Polar acids and sugars in rat plasma before oxycodone exposure (HILIC negative mode)

Heterogeneous stock rats were bled under anesthesia during intravenous catheter surgery, before any oxycodone self-administration. The plasma was profiled by hydrophilic interaction chromatography with negative electrospray. This method retains small, very polar compounds that reverse-phase columns miss.

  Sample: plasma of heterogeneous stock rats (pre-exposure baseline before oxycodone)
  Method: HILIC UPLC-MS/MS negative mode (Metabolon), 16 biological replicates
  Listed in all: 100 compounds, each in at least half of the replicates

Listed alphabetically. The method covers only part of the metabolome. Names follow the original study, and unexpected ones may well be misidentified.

  2,3-Dihydroxybutyric acid
  2,3-Dihydroxyisovaleric acid
  2,4-Dihydroxybutyric acid
  2-Aminoadipic acid
  2-Hydroxy-4-(methylthio)butanoic acid
  2-Hydroxyadipic acid — detected in 15 of 16
  2-Hydroxybutyric acid or 2-Hydroxyisobutyric acid
  2-Hydroxyglutaric acid
  2-Hydroxyisovaleric acid
  2-Hydroxyphenylacetic acid — detected in 14 of 16
  2-Isopropylmalic acid
  2-Keto-3-deoxygluconic acid
  2-Ketogulonic acid
  2-O-Methylascorbic acid
  2-Oxoadipic acid — detected in 15 of 16
  2-Oxobutyric acid — detected in 11 of 16
  2-Oxoglutaric acid
  3,4-Dihydroxybutyric acid
  3-Carboxyadipic acid — detected in 14 of 16
  3-Hydroxy-3-methylglutaric acid
  3-Hydroxyadipic acid
  3-Hydroxybutyric acid
  3-Hydroxyisobutyric acid
  3-Methyladipic acid
  3-Methylglutaconic acid
  4-Hydroxy-2-oxoglutaric acid
  4-Hydroxycinnamic acid — detected in 14 of 16
  Adipic acid
  Allantoic acid
  Allantoin
  allo-Threonine — detected in 15 of 16
  alpha-Ketoglutaramate (tentative)
  Arabitol or Xylitol
  Arabonic acid or Xylonic acid
  Ascorbic acid 2-sulfate
  Ascorbic acid 3-sulfate (tentative)
  Caffeic acid sulfate — detected in 12 of 16
  chiro-Inositol
  Cholesterol sulfate
  Dehydroascorbic acid
  Dihydroorotic acid
  Erythritol
  Erythronic acid (tentative)
  Ethylmalonic acid
  FA 7:1;DC (tentative) — detected in 15 of 16
  Fructose
  Fumaric acid
  Galactonic acid
  Gentisic acid
  Gluconic acid
  Glucose
  Glucuronic acid
  Glutaric acid
  Glyceric acid
  Glycerophosphoglycerol
  Glycerophosphoinositol (tentative)
  Gulonic acid (tentative)
  Hydantoin-5-propionic acid
  Isocitric lactone
  Lactic acid
  Lyxonic acid
  Maleic acid
  Malonic acid
  Maltose — detected in 14 of 16
  Mannitol or Sorbitol
  Mannonic acid (tentative)
  Mannose
  Methylmalonic acid
  Methylsuccinic acid
  Mevalonic acid
  myo-Inositol
  N-Acetylalanine
  N-Acetylasparagine
  N-Acetylaspartic acid — detected in 15 of 16
  N-Acetylglutamic acid — detected in 10 of 16
  N-Acetylglutamine
  N-Acetylneuraminic acid
  N-Acetylserine
  N-Formylanthranilic acid
  N2-Acetyllysine — detected in 14 of 16
  Orotic acid
  Orotidine
  Pentonic acid (tentative)
  Phenylpyruvic acid — detected in 15 of 16
  Phosphocreatine
  Pimelic acid
  Pinitol — detected in 12 of 16
  Quinic acid — detected in 15 of 16
  Quinolinic acid
  Ribitol
  Ribonic acid
  Salicylic acid
  Sedoheptulose — detected in 13 of 16
  Succinic acid
  Succinoyltaurine
  Threonic acid
  Tricarballylic acid
  Uracil
  Urocanic acid
  Xylose — detected in 14 of 16

Organic acids dominate the list: citric-acid-cycle intermediates such as succinate, fumarate and 2-oxoglutarate, ketone bodies, and sugar acids. Sugars and polyols including glucose, fructose, myo-inositol and erythritol are also detected.